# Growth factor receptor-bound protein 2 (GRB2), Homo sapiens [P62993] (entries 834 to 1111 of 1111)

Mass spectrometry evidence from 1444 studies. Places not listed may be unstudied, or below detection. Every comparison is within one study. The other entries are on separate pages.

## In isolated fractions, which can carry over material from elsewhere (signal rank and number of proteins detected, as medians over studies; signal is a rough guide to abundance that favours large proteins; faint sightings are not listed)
- U937 cells, culture medium — rank 340 of 2100 (1 study)
- HUVEC, extracellular vesicles (Homo sapiens with Zika virus) — rank 200 of 660 (1 study)
- K562 cells, lysosomes — rank 480 of 3700 (1 study)
- stem cells from human exfoliated deciduous teeth, culture medium — rank 370 of 2100 (1 study)
- HCT116 cells, culture medium — rank 390 of 2400 (2 studies, 300 to 480)
- retina, lysis buffer extract — rank 530 of 4400 (1 study)
- PLB-985 cells, extracellular vesicles — rank 320 of 1500 (1 study)
- BLaER1 cells, chromatin — rank 580 of 4800 (1 study)
- LoVo cells, culture medium — rank 390 of 2100 (1 study)
- circulating angiogenic cells, culture medium — rank 290 of 1100 (1 study)
- THP-1 cells, culture medium — rank 380 of 2000 (1 study)
- hippocampus, RIPA buffer extract — rank 560 of 4200 (1 study)
- SW480 cells, culture medium — rank 540 of 3700 (2 studies)
- naive pluripotent stem cells, chromatin — rank 690 of 5600 (1 study)
- AGS cells, extracellular vesicles (Homo sapiens with Helicobacter pylori) — rank 370 of 1600 (1 study)
- Caco-2 cells, culture medium — rank 430 of 2200 (1 study)
- K562 cells, lysosomal insoluble fraction — rank 570 of 3600 (1 study)
- HEK293T cells, extracellular vesicles — rank 550 of 3400 (2 studies)
- HEK293 cells, cytosol — rank 560 of 3500 (1 study)
- PANC-1 cells, culture medium — rank 520 of 2800 (1 study)
- virions (Human betaherpesvirus 5 with Homo sapiens) — rank 470 of 2300 (2 studies, 460 to 480)
- nasal epithelial cells, mucus — rank 620 of 4000 (1 study)
- Huh7 cells, culture medium — rank 380 of 1400 (1 study)
- bronchial epithelial cells, mucus — rank 630 of 4000 (1 study)
- HT-29 cells, culture medium — rank 480 of 2200 (1 study)
- COLO 205 cells, culture medium — rank 490 of 2200 (1 study)
- Jurkat cells, extracellular vesicles — rank 670 of 4100 (2 studies, 500 to 830)
- HEK293 cells, culture medium — rank 530 of 2500 (1 study)
- iPSC-derived astrocytes, culture medium — rank 590 of 3100 (1 study)
- frontal cortex, aggregate-depleted supernatant — rank 420 of 1500 (1 study)
- C91/PL cells, virions (Homo sapiens with Human T-lymphotropic virus 1) — rank 480 of 2100 (1 study)
- apoptotic bodies, extracellular vesicles — rank 510 of 2200 (1 study)
- HT-29 cells, extracellular vesicles — rank 520 of 2300 (1 study)
- HNSCC cell lines, culture medium — rank 590 of 3000 (1 study)
- MIA PaCa-2 cells, culture medium — rank 550 of 2600 (2 studies, 480 to 630)
- MDA-MB-231 cells, cytosol — rank 710 of 4200 (1 study)
- AGS cells, extracellular vesicles — rank 410 of 1400 (1 study)
- LoVo cells, extracellular vesicles — rank 500 of 2000 (1 study)
- PC-3 cells, extracellular vesicles — rank 670 of 3600 (1 study)
- retina, RIPA buffer extract — rank 760 of 4600 (1 study)
- fibroblasts, cytosol — rank 880 of 6100 (1 study)
- MDA-MB-231 cells, culture medium — rank 590 of 2700 (3 studies, 590 to 800)
- ARPE-19 cells, extracellular vesicles — rank 470 of 1700 (1 study)
- myotubes, culture medium — rank 570 of 2500 (1 study)
- white matter, extracellular vesicles — rank 680 of 3500 (1 study)
- MEG-01 cells, secretome — rank 580 of 2300 (1 study)
- fibroblasts, cytosol (Homo sapiens with Murine respirovirus) — rank 920 of 5900 (1 study)
- HBEC34-KT cells, culture medium — rank 860 of 5000 (1 study)
- BEAS-2B cells, cytoplasm — rank 760 of 3800 (1 study)
- aorta, whole extract — rank 550 of 2000 (1 study)
- MCF10A cells, extracellular vesicles — rank 570 of 2100 (1 study)
- dental pulp stem cells, culture medium — rank 600 of 2300 (1 study)
- HEK293F cells, cytoplasm — rank 960 of 5700 (1 study)
- colorectal cancer cell lines, culture medium — rank 810 of 4100 (1 study)
- colorectal cancer organoids, culture medium — rank 780 of 3700 (1 study)
- HEK293T cells, microsomes — rank 1000 of 6400 (1 study)
- HEK293T cells, lysosomes — rank 710 of 2700 (1 study)
- HUVEC, culture medium — rank 760 of 3100 (1 study)
- HCT116 cells, cytoplasm — rank 780 of 3200 (1 study)
- HEK293F cells, nucleus — rank 1000 of 5100 (1 study)
- amniotic fluid, extracellular vesicles — rank 900 of 4100 (2 studies, 660 to 1100)
- glioblastoma cells, culture medium — rank 670 of 2300 (1 study)
- BxPC-3 cells, culture medium — rank 720 of 2600 (1 study)
- HEK293 cells, soluble fraction — rank 950 of 4300 (1 study)
- pancreatic cancer cell lines, culture medium — rank 940 of 4100 (1 study)
- LNCaP cells, extracellular vesicles — rank 920 of 3800 (1 study)
- HEK293F cells, cytosol — rank 800 of 2900 (1 study)
- HEK293 cells, Sarkosyl-soluble fraction — rank 870 of 3300 (1 study)
- iPSC-derived astrocytes, extracellular vesicles — rank 930 of 3600 (1 study)
- HCT116 cells, membranes — rank 960 of 3800 (1 study)
- lung cancer cell lines, culture medium — rank 1000 of 4100 (1 study)
- SH-SY5Y cells, plasma membrane — rank 1100 of 4600 (1 study)
- cerebral cortex, synaptoneurosomes — rank 1200 of 5400 (1 study)
- IMR-90 cells, insoluble fraction — rank 1400 of 7300 (1 study)
- vascular smooth muscle cells, extracellular vesicles — rank 1100 of 3900 (1 study)
- Huh7 cells, cytoplasm — rank 1300 of 5700 (1 study)
- kidney organoids, cellular fraction — rank 1100 of 4100 (1 study)
- A549 cells, late endosomes (Homo sapiens with Influenza A virus) — rank 1500 of 7200 (1 study)
- spinal cord, synaptoneurosomes — rank 1300 of 5500 (1 study)
- A549 cells, early endosomes (Homo sapiens with Influenza A virus) — rank 1500 of 7400 (1 study)
- cancer-associated fibroblasts, culture medium — rank 1200 of 4100 (1 study)
- HEK293 cells, nucleoplasm — rank 1200 of 4000 (1 study)
- neuroblastoma xenograft, plasma membrane — rank 1300 of 4400 (1 study)
- IMR-5 cells, plasma membrane — rank 1300 of 4500 (1 study)
- foreskin fibroblasts, cytoplasm — rank 1500 of 5900 (1 study)
- NBL-S cells, plasma membrane — rank 1400 of 4800 (1 study)
- angular gyrus, sarkosyl-insoluble fraction — rank 2000 of 7500 (1 study)

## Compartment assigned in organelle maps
- cytosol — U2OS cells, HFFF2 cells, SGBS adipocytes, SGBS preadipocytes, THP-1 cells, A549 cells

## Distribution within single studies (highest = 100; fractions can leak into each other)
- haematopoietic and lymphoid cancer cell lines 100, prostate cancer cell lines 43, autonomic ganglia cancer cell lines 42, large intestine cancer cell lines 41, down to ovary cancer cell lines 24
- MCF7 cells 100, LCC2 cells 70, HCC1187 cells 61, SK-BR-3 cells 60, down to HCC1937 cells 48
- MCF7 cells 100, HCC1419 cells 74, T47D cells 66, CAL-51 cells 64, down to BT-20 cells 44
- MDA-MB-453 cells 100, MDA-MB-468 cells 32, MDA-MB-231 cells 32, HCC1937 cells 31, down to SUM185PE cells 24
- cortical neurons 100, neural progenitor cells 62, induced pluripotent stem cells 35
- Kupffer cells 100, liver sinusoidal endothelial cells 22, hepatic stellate cells 20, hepatocytes 14
- TOM-1 cells cell surface 100, SUP-B15 cells cell surface 86, BEL-1 cells cell surface 83, SEM cells cell surface 82, down to RS4;11 cells cell surface 24
- OCI-AML3 cells 100, Mono-Mac-6 cells 73, MM6 cells 70, MV4-11 cells 57, down to HEL92.1.7 cells 20
- SK-MEL-1 cells 100, SK-MEL-3 cells 98, SH-4 cells 58, G-361 cells 52, down to RPMI-7951 cells 39
- embryonic stem cells 100, 2102Ep cells 63, foreskin fibroblasts 41
- cerebral cortex 100, subplate 94, spinal cord 82, cerebellar cortex 72, down to medial ganglionic eminence 49
- NUGC cells 100, HFE cells 81, MKN cells 46
- Jurkat cells 100, HEK293T cells 80, SK-N-AS cells 75, CAL-33 cells 35
- pelvis 100, vertebra 76, skull 47
- HCT116 cells 100, HEK293T cells 78, U2OS cells 62, RPE1 cells 53
- PLC/PRF/5 cells 100, SNU-182 cells 86, Huh7 cells 85, SNU-387 cells 83, down to HuH-6 cells 46
- MCF7 cells 100, Jurkat cells 53, K562 cells 52, LPS141 cells 47, down to SK-MEL-147 cells 22
- PANC-1 cells 100, Panc 10.05 cells 84, HPAC cells 84, AsPC-1 cells 71, down to MIA PaCa-2 cells 49
- PLC/PRF/5 cells 100, PH5CH-LTm cells 88, SNU-182 cells 86, Huh7 cells 85, down to Huh-6 cells 46
- PANC-1 cells 100, PANC-1 and stellate cell co-culture 95
- gastric tumor tissue immune cells 100, gastric tumor stroma 48, gastric tumor tissue 39
- fractions of DiFi cells: extracellular vesicles 100, heavy extracellular vesicles 29
- NOMO-1 cells 100, K562 cells 73, MOLM-16 cells 46
- MDA-MB-231 cells 100, BT-549 cells 54, MCF10A cells 7

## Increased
- NS1 G184R vs NS1 G184 virus (dsRNA-binding mutant, F103/M106 background) [human A549 cells]: 1.5x (n=6)
- term vs second trimester gestation [extracellular vesicles isolated from human amniotic fluid]: 3.4x (n=6)
- SARS-CoV-2 infection vs mock [primary human brain astrocytes cultured from healthy cortical tissue]: 1.3x (n=3)
- 24 h after induction vs uninduced, both DMSO vehicle [chromatin fraction of human BLaER1 cells]: 1.8x (n=3)
- activated platelet-rich plasma vs platelet-poor plasma [blood plasma fractions of elderly patients after depletion of abundant proteins]: 1.8x (n=32)
- BT-549 triple-negative breast cancer cells vs non-tumorigenic MCF-10A cells [human BT-549 breast cancer cells vs human MCF-10A breast epithelial cells]: 8.4x (n=9)
- SARS-CoV-2 infection (24 h) vs mock [human Calu-3 cells]: 1.4x (n=3)
- hESC-macrophage engraftment vs no macrophages, day 3 [engineered cardiac microtissues from human embryonic stem cell-derived cardiomyocytes and fibroblasts]: 3.3x (n=7)
- hESC-macrophage engraftment vs no macrophages, day 14 [engineered cardiac microtissues from human embryonic stem cell-derived cardiomyocytes and fibroblasts]: 2x (n=9)
- subarachnoid hemorrhage vs control [cerebrospinal fluid from human patients]: 1.5x (n=4)
- cortical organoids (IDMA medium) vs undifferentiated iPSCs [10-week cortical organoids differentiated from human induced pluripotent stem cells vs human induced pluripotent stem cells (UCLiOO017-A-1 line)]: 4.1x (n=3)
- FBL knockdown vs scrambled control, 96 h [cultured human cells]: 1.3x (n=3)
- 14 days of differentiation (PBS) vs undifferentiated [human neural stem cells differentiated in culture for 14 days vs human neural stem cells in culture]: 1.5x (n=3)
- HSV-1 RF (3 h) vs mock [nuclear fraction of primary human foreskin fibroblasts]: 8.9x (n=3)
- 5 µM FRB56 vs untreated [patient-derived GNS166 glioma stem cells cultured as adherent neural stem cell cultures]: 1.6x (n=4)
- HCMV infection (72 h) vs mock, in wild-type cells [human HFF-1 foreskin fibroblasts]: 1.6x (n=4)
- HCMV infection (72 h) vs mock, in ZAP knockout cells [human HFF-1 foreskin fibroblasts]: 1.6x (n=4)
- elesclomol with CuCl2 vs vehicle (DMSO) [human HT-1080 fibrosarcoma cells]: 1.4x (n=3)
- induced hepatocytes vs iPSCs, both control [induced hepatocytes differentiated from human iPSCs in culture vs human induced pluripotent stem cells]: 1.8x (n=5)
- day 10 vs day 0 of neuronal differentiation [H9 human embryonic stem cells differentiating into induced neurons by NGN2 induction]: 1.4x (n=2)
- day 12 vs day 0 of neuronal differentiation [H9 human embryonic stem cells differentiating into induced neurons by NGN2 induction]: 1.5x (n=2)
- 9 days of differentiation vs undifferentiated iPSCs [human iPSC-derived NGN2-induced glial-free excitatory neurons (igNeurons) differentiated from iPSCs]: 1.7x (n=3)
- day 40 neurons vs undifferentiated iPSCs [human iPSC-derived NGN2-induced glial-free excitatory neurons (igNeurons) differentiated from iPSCs]: 2.1x (n=3)
- day 7 of neuronal differentiation vs undifferentiated iPSCs [human KOLF2.1J iPSCs differentiated into neurons in culture]: 1.7x (n=5)
- day 10 of neuronal differentiation vs undifferentiated iPSCs [human KOLF2.1J iPSCs differentiated into neurons in culture]: 2.5x (n=5)
- day 14 of neuronal differentiation vs undifferentiated iPSCs [human KOLF2.1J iPSCs differentiated into neurons in culture]: 2.5x (n=5)
- day 21 of neuronal differentiation vs undifferentiated iPSCs [human KOLF2.1J iPSCs differentiated into neurons in culture]: 2.6x (n=5)
- day 28 of neuronal differentiation vs undifferentiated iPSCs [human KOLF2.1J iPSCs differentiated into neurons in culture]: 2.3x (n=5)
- differentiation day 4 (96 h) vs proliferating myoblasts (day -1) [immortalized human KM155C25 skeletal muscle satellite cells]: 1.4x (n=3)
- lymphocyte-rich hepatocellular carcinoma vs adjacent normal tissue [formalin-fixed paraffin-embedded liver tissue from patients with hepatocellular carcinoma]: 1.8x (n=13)
- severe alcohol-related hepatitis vs healthy liver [RIPA-soluble protein fraction of human liver tissue]: 2.2x (n=11)
- severe alcohol-related hepatitis vs alcohol-related cirrhosis [RIPA-soluble protein fraction of human liver tissue]: 1.5x (n=12)
- severe alcohol-related hepatitis vs healthy liver [RIPA-insoluble protein fraction of human liver tissue]: 1.6x (n=11)
- day 15 of differentiation vs day 0, wild type [human LUHMES cells differentiated towards neurons in culture]: 1.8x (n=3)
- transformed M1B26 cells vs MCF10A cells [FACS-sorted green-labelled human M1B26 cells (transformed MCF10A derivative) vs FACS-sorted red-labelled human MCF10A breast epithelial cells]: 1.6x (n=5)
- TGF-β1 (10 days) vs untreated [human MCF10A cells]: 1.3x (n=2)
- FGF2 (24 h) vs control [human MCF-7 breast cancer cells]: 1.9x (n=3)
- FGF4 (24 h) vs control [human MCF-7 breast cancer cells]: 1.7x (n=3)
- MDA-MB-231 triple-negative breast cancer cells vs non-tumorigenic MCF-10A cells [human MDA-MB-231 breast cancer cells vs human MCF-10A breast epithelial cells]: 15x (n=9)
- formalin-fixed paraffin-embedded vs fresh frozen preservation [WHO grade I meningioma tumour tissue from patients]: 1.7x (n=8)
- IGF1 supplementation vs none, day 5 of differentiation [primary human myotubes differentiated in culture from skeletal muscle myoblasts in serum-free medium]: 1.8x (n=4)
- IGF1 supplementation vs none, day 9 of differentiation [primary human myotubes differentiated in culture from skeletal muscle myoblasts in serum-free medium]: 1.5x (n=4)
- IGF1 supplementation vs none, day 10 of differentiation [primary human myotubes differentiated in culture from skeletal muscle myoblasts in serum-free medium]: 1.7x (n=4)
- day 10 vs day 1 of differentiation, with IGF1 [primary human myotubes differentiated in culture from skeletal muscle myoblasts in serum-free medium]: 2.3x (n=4)
- neural progenitor cells vs pluripotent stem cells [neural progenitor cells differentiated from human induced pluripotent stem cells vs human induced pluripotent stem cells]: 1.8x (n=6)
- 3D neurosphere culture vs 2D monolayer culture [iPSC-derived neural stem cells from human donors]: 1.4x (n=5)
- RMC-7977 (168 h) vs DMSO [human PANC-1 pancreatic cancer cells]: 1.9x (n=3)
- acinar cell carcinoma vs normal [formalin-fixed paraffin-embedded pancreas tissue from people]: 1.5x (n=9)
- pancreatoblastoma vs normal [formalin-fixed paraffin-embedded pancreas tissue from people]: 2x (n=9)
- pancreatic ductal adenocarcinoma vs normal [formalin-fixed paraffin-embedded pancreas tissue from people]: 2.4x (n=9)
- PC3 prostate cancer cells vs benign RWPE-1 cells, both in MEM [human PC3 prostate cancer cells vs human RWPE-1 benign prostate epithelial cells]: 2.9x (n=3)
- 10 µM TBBPS vs DMSO (8 days) [in vitro differentiated human SGBS adipocytes]: 1.7x (n=4)
- 7 days after wounding vs 1 day after wounding [full-thickness skin biopsies from leg wounds of healthy older adults]: 1.3x (n=14)
- semantic dementia vs non-demented controls [laser-microdissected grey matter of temporal cortex from human post-mortem brain]: 1.6x (n=22)
- early-onset Alzheimer's disease vs age-matched cognitively unimpaired younger controls [post-mortem middle temporal lobe grey matter from human donors]: 3.4x (n=11)
- CKD stage 5 vs CKD stage 1 [urine of adult people]: 7.9x (n=9)
- reconditioning with whole blood vs decellularized [tissue-engineered human veins]: 1.5x (n=15)

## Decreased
- CR-1-31-B (10 nM, 36 h) vs DMSO [human A375 melanoma cells]: 2.2x (n=4)
- CR-1-31-B (10 nM, 36 h) vs DMSO [BRAF-inhibitor-resistant human A375R melanoma cells selected with PLX4032]: 2.2x (n=4)
- PR8 virus with NS1 F103/M106 infection vs mock [human A549 cells]: 1.5x (n=6)
- TGS1 knockdown vs control shRNA [human acute myeloid leukaemia cells]: 1.8x (n=3)
- EBV infection (2 days) vs uninfected [primary B cells isolated from human peripheral blood and cultured]: 1.5x (n=3)
- EBV infection (4 days) vs uninfected [primary B cells isolated from human peripheral blood and cultured]: 2.2x (n=3)
- EBV infection (7 days) vs uninfected [primary B cells isolated from human peripheral blood and cultured]: 2.5x (n=3)
- EBV infection (14 days) vs uninfected [primary B cells isolated from human peripheral blood and cultured]: 2.6x (n=3)
- EBV infection (28 days) vs uninfected [primary B cells isolated from human peripheral blood and cultured]: 2.6x (n=3)
- primary colorectal carcinoma vs normal adjacent mucosa [colon tissue of patients with metastatic colorectal cancer]: 1.9x (n=4)
- MRPS27 knockout vs wild type [human HEK293 cells]: 1.8x (n=4)
- BI03058451 (1 µM, 24 h) vs DMSO [human HEK293 cells]: 1.3x (n=3)
- cycloheximide (100 µg/ml, 24 h) vs DMSO [human HEK293 cells]: 1.4x (n=3)
- CC-885 (1 µM, 24 h) vs DMSO [human HEK293 cells]: 1.3x (n=3)
- day 11 vs day 7 of culture [human hematopoietic stem cells cultured ex vivo]: quantified only in Day 7 (n=4)
- narciclasine (24 h) vs DMSO [human HMC3 microglial cells]: 2.7x (n=3)
- Torin2 (24 h) vs DMSO [human HMC3 microglial cells]: 2.6x (n=3)
- miR-940 overexpression vs control pre-miR transfection [human HT-1080 fibrosarcoma cells]: 1.8x (n=4)
- MERS-CoV infection (24 h) vs mock [human Huh7 hepatoma cells]: 1.4x (n=3)
- JC polyomavirus infection (day 14) vs mock infection [small extracellular vesicles from the supernatant of human iPSC-derived astrocytes]: 1.6x (n=4)
- JC polyomavirus infection (day 21) vs mock infection [small extracellular vesicles from the supernatant of human iPSC-derived astrocytes]: 1.7x (n=4)
- HSV-1 (MOI 1, 5 days) vs mock infection [human iPSC-derived (KOLF2.1J) neurons differentiated for 21 days]: 2x (n=3)
- day 7 of differentiation vs day 0 iPSCs [human Ff-I01 iPSCs differentiated into hepatocyte-like cells in 2D culture]: 1.6x (n=3)
- day 17 of differentiation vs day 0 iPSCs [human Ff-I01 iPSCs differentiated into hepatocyte-like cells in 2D culture]: 1.8x (n=2)
- erdafitinib-resistant vs parental [human JMSU1 bladder cancer cells]: 1.6x (n=3)
- compound T (48 h) vs DMSO [human LNCaP cells]: 1.7x (n=3)
- classical Hodgkin lymphoma cells vs small lymphocytic lymphoma cells [laser-microdissected cells from FFPE lymph node tissue of a patient with composite lymphoma]: 2.3x (n=4, technical repeats)
- co-culture with neural progenitor cells vs spheroids alone [human MCF-7 breast cancer cells FACS-sorted from 3D spheroids]: 1.6x (n=4)
- fixed for 24 h (1) vs fresh [single human MDA cells]: 1.5x (n=19)
- JPH203 vs untreated [human MIA PaCa-2 pancreatic cancer cells]: 1.3x (n=3)
- FT709 (10 µM, 24 h) vs DMSO [human MiaPaCa-2 pancreatic cancer cells]: 1.6x (n=6)
- 100 nM crenolanib vs DMSO control [extracellular vesicles secreted by human MOLM-14 acute myeloid leukemia cells]: 3x (n=3)
- 10 nM crenolanib plus 50 nM HPI-1 vs DMSO control [extracellular vesicles secreted by human MOLM-14 acute myeloid leukemia cells]: 2.3x (n=3)
- 500 nM brequinar (7 days) vs DMSO [human PaTu-8902 pancreatic cancer cells]: 1.3x (n=3)
- long-term zinc treatment vs untreated [human PC-3 prostate cancer cells]: 2.5x (n=3)
- day 18 vs day 0 of neuronal induction, 3D culture [human ReNcell neural stem cells differentiated into neurons]: 1.3x (n=2)
- KSFM vs MEM culture medium in RWPE-1 cells [human RWPE-1 benign prostate epithelial cells]: 1.6x (n=3)
- retinoic acid in 10% FBS for 6 days vs undifferentiated [human SH-SY5Y neuroblastoma cells]: 2.3x (n=3)
- retinoic acid in 3% FBS for 6 days vs undifferentiated [human SH-SY5Y neuroblastoma cells]: 1.8x (n=3)
- oxaliplatin vs untreated, both with OGT knockdown [human SW620 colorectal cancer cells]: 2.1x (n=3)
- PMA (24 h) vs untreated [human wild-type THP-1 cells]: 2.1x (n=4)
- MVA infection (12 h) vs mock-infected (12 h) [PMA-differentiated human THP-1 macrophages]: 1.3x (n=2)

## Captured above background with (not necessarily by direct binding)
- HA-SARS-CoV-2 ORF3 pull-down vs control pull-down [anti-HA pull-downs from human A549 cells expressing HA-tagged viral proteins]: 2.5x (n=4)
- cetuximab (EGFR) pull-down vs mouse IgG, CL68 cells [immunoprecipitates from human CL68 lung adenocarcinoma cells (EGFR Del19/T790M)]: quantified only in CL68 EGFR (n=3)
- RBM42-APEX2 pull-down vs parental control without APEX2, untreated [streptavidin pull-downs of biotinylated nuclear proteins from human HCT116 cells]: quantified only in RBM42-APEX2 untreated (n=3)
- wild-type Sec61b pull-down vs control pull-down [Sec61b pull-downs from human HEK293 cells]: 5.8x (n=2)
- wild-type Sec61b pull-down with ER stress-inducing drug vs control pull-down [Sec61b pull-downs from human HEK293 cells]: 5.5x (n=2)
- CBL-70Z pull-down vs empty vector [Myc-trap pull-downs from human HEK293 cells overexpressing Myc-tagged protein]: quantified only in CBL-70Z (n=3)
- EPHB6-BirA*-FLAG pull-down vs YFP-BirA*-FLAG control [streptavidin pull-downs from human Flp-In T-REx HEK293 cells expressing BirA* fusion proteins, treated with tetracycline and biotin]: 6.7x (n=3)
- anti-SSBP1 antibody vs control IgG [antibody-guided proximity-labeling pull-downs from human HEK293T cells]: quantified only in SSBP1 antibody (n=3)
- HA-NS1 (F103/M106, G184) pull-down vs untransfected control [anti-HA pull-downs from human HEK293T cells]: 3.8x (n=4)
- FLAG-TRAF7 WD40 pull-down vs empty FLAG vector, with Tri1 1-128-Strep co-expressed [anti-FLAG pull-downs from human HEK293T cells co-expressing Tri1 residues 1-128-Strep]: quantified only in WD40 bait, Tri1 1-128 (n=3)
- Flag-p62 pull-down vs empty vector pull-down [anti-Flag pull-downs from human HEK293T cells]: 13x (n=3)
- AKAP2 pull-down vs empty vector pull-down [Strep-Tactin pull-downs from human HEK293T cells]: 36x (n=3)
- CCDC88A-ALK pull-down vs empty vector pull-down [affinity purifications from immortalized normal human astrocytes]: 3.4x (n=3)
- CLIP1-ROS1 pull-down vs empty vector pull-down [affinity purifications from immortalized normal human astrocytes]: 3.8x (n=3)
- ARHGAP45-OST pull-down vs untagged control pull-down, 5 min anti-CD3 [Strep-Tactin pull-downs from human Jurkat T cells]: 2.7x (n=2)
- StcE E447D pull-down vs unenriched lysate [StcE E447D mucin pull-downs from human K562 leukemia cell lysate vs human K562 leukemia cell lysate]: 18x (n=3)
- AS25 monobody pull-down vs HA4 Y87A control monobody pull-down [streptavidin pull-downs with biotinylated monobodies from human K562 cell lysate]: 12x (n=3)
- HA-PEAK3 pull-down vs empty vector pull-down, no EGF [anti-HA pull-downs from human MCF-10A cells]: quantified only in PEAK3 no EGF (n=3)
- HA-PEAK3 pull-down vs empty vector pull-down, both with EGF for 5 min [anti-HA pull-downs from human MCF-10A cells]: quantified only in PEAK3 EGF (n=3)
- TRIM24 pull-down vs IgG [RIME pull-downs from human MCF-7 cells]: 2.5x (n=4)
- TLR7 probe vs IgG control [streptavidin pull-downs of cell-surface proximity-labelled human MEL562 melanoma cells]: 8.4x (n=3)
- HA-AURORA A pull-down vs empty vector control [anti-HA immunoprecipitates from thymidine-synchronized S-phase human MV4-11 cells]: quantified only in AURKA bait (n=2)
- cetuximab (EGFR) pull-down vs mouse IgG, PC9 cells [immunoprecipitates from human PC9 lung adenocarcinoma cells (EGFR Del19)]: quantified only in PC9 EGFR (n=3)
- StcE E447D pull-down vs unenriched lysate [StcE E447D mucin pull-downs from human SK-BR-3 breast cancer cell lysate vs human SK-BR-3 breast cancer cell lysate]: 22x (n=3)
- MCL1 pull-down vs control IgG, in control siRNA cells [immunoprecipitates from human U2OS cells]: quantified only in MCL1 IP, control siRNA (n=3)
- MCL1 pull-down vs control IgG, in HUWE1 siRNA cells [immunoprecipitates from human U2OS cells]: quantified only in MCL1 IP, HUWE1 knockdown (n=3)

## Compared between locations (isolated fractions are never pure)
- embryonal carcinoma cells vs foreskin fibroblasts [Homo sapiens]: 1.6x higher (n=3)
- heparin cation exchange peak vs protein extract [guanidine-HCl extracts of thoracic aortic aneurysm tissue from patients]: 13x lower (n=4)
- density fraction 7 (mitochondria-enriched EVs) vs fraction 4 (endo-lysosomal-enriched EVs) [extracellular vesicles isolated by density gradient from postmortem brain tissue of individuals with Alzheimer's disease]: 1.5x lower (n=8)
- immune-enriched vs tumor-enriched cellular neighborhood [archival FFPE triple-negative breast cancer tissue, laser-microdissected cellular neighborhoods]: 5.3x higher (n=4)
- CAF secretome vs colorectal cancer cell secretome [Homo sapiens culture medium]: 1.4x lower (n=9)
- nucleus vs cytosol, resting cells [Homo sapiens CD4+ T cells]: 3.2x lower (n=3)
- membrane/organelle fraction vs cytosol, resting cells [Homo sapiens CD4+ T cells]: 2.2x lower (n=3)
- CD8+ T cells vs B cells [Homo sapiens]: 2.4x lower (n=4)
- isolated cerebral vessels vs bulk cortical tissue [cortical brain tissue of healthy adult humans]: 3.4x lower (n=4)
- exomeres vs extracellular vesicle pellet, 2D culture [conditioned medium of human DiFi colorectal cancer cells]: 32x lower (n=3)
- supermeres vs extracellular vesicle pellet, 2D culture [conditioned medium of human DiFi colorectal cancer cells]: 20x lower (n=3)
- exomeres vs extracellular vesicle pellet, 3D culture [conditioned medium of human DiFi colorectal cancer cells]: quantified only in EV pellet 3D (n=3)
- supermeres vs extracellular vesicle pellet, 3D culture [conditioned medium of human DiFi colorectal cancer cells]: quantified only in EV pellet 3D (n=3)
- non-vesicular fraction vs small EVs [conditioned medium of human DiFi colorectal cancer cells grown in a 3D hollow-fiber bioreactor]: quantified only in Small EVs (n=4)
- embryonic stem cells vs foreskin fibroblasts [Homo sapiens]: 2.5x higher (n=3)
- fibroblasts vs iPSCs [Homo sapiens]: 1.4x lower (n=3)
- nuclear vs cytoplasmic fraction, mock-infected [Homo sapiens foreskin fibroblasts]: 8.8x lower (n=3)
- HCT116 vs HCT15 cells, both with BSA vehicle [Homo sapiens]: 2x higher (n=6)
- HT-29 cells vs iPSCs [Homo sapiens]: 1.3x higher (n=3)
- hiPS cells vs HEK293 cells, both carrying inducible KRAB-dCas9 [Homo sapiens]: 2.3x lower (n=3)
- 30,000 g pellet vs 10,000 g pellet [extracellular vesicles from conditioned medium of human Jurkat cells]: 1.7x higher (n=3)
- 100,000 g pellet vs 10,000 g pellet [extracellular vesicles from conditioned medium of human Jurkat cells]: 3.8x higher (n=3)
- KURAMOCHI vs OVSAHO cells [Homo sapiens]: 1.7x lower (n=6)
- low-density vs normal-density neutrophils, both from G-CSF-treated donors [Homo sapiens]: 2.1x lower (n=6)
- MCF-7 vs HEK293 cells [Homo sapiens]: 2x higher (n=3)
- monocytes vs CD8+ T cells [Homo sapiens]: 2.3x higher (n=4)
- hSYN1::dTomato+ neurons vs SOX2::EGFP+ progenitors at day 40 [Homo sapiens]: 1.4x higher (n=3)
- hSYN1::dTomato+ neurons vs SOX2::EGFP+ progenitors at day 60 [Homo sapiens]: 1.6x higher (n=3)
- hSYN1::dTomato+ neurons vs SOX2::EGFP+ progenitors at day 90 [Homo sapiens]: 1.5x higher (n=3)
- PC3 vs 22RV1 cells, both vehicle controls in full medium [Homo sapiens]: 1.5x higher (n=2)
- skull vs pelvis [Homo sapiens]: 2.1x lower (n=15)
- skull vs vertebra [Homo sapiens]: 1.6x lower (n=15)
- small extracellular vesicles vs cell lysate [human SW480 colorectal cancer cells]: 3.8x higher (n=3)
- large extracellular vesicles vs cell lysate [human SW480 colorectal cancer cells]: 3.5x higher (n=3)
- small extracellular vesicles vs cell lysate [human SW620 colorectal cancer cells]: 3.5x higher (n=3)
- large extracellular vesicles vs cell lysate [human SW620 colorectal cancer cells]: 3.3x higher (n=3)
- extracellular vesicles vs whole cell lysate [Homo sapiens trophectoderm stem cells]: 2.3x higher (n=6)

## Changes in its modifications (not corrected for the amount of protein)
- K109 ubiquitylation (GlyGly on lysine) (P62993): atrial fibrillation vs sinus rhythm [left atrial appendage tissue of patients undergoing cardiac valve surgery]: 1.6x lower (n=3)
- S90 phosphorylation (P62993): CRP-XL (10 µg/ml, 5 min) vs resting [washed blood platelets from healthy adult volunteers]: 1.4x lower (n=5)
- T159 phosphorylation (P62993): CRP-XL (10 µg/ml, 5 min) vs resting [washed blood platelets from healthy adult volunteers]: 7.3x higher (n=5)
- Y209 phosphorylation (P62993): imatinib vs untreated in K562 [human K562 chronic myeloid leukemia cells and their imatinib-resistant derivative ImR]: 4.4x lower (n=4)